Schizosaccharomyces pombe Uncharacterized protein PB1A10.16, mitochondrial (SPAPB1A10.16)

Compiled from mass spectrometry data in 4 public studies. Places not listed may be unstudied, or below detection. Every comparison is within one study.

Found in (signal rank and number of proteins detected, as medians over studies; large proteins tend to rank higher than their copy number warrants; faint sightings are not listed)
- cultured cells	rank 1400 of 2400 (3 studies, 1300 to 1600)

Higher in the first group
- phosphate-free medium for 8 h vs before starvation, in Schizosaccharomyces pombe whole-cell lysates: 1.8x
- phosphate-free medium for 12 h vs before starvation, in Schizosaccharomyces pombe whole-cell lysates: 2x
- phosphate-free medium for 24 h vs before starvation, in Schizosaccharomyces pombe whole-cell lysates: 2.3x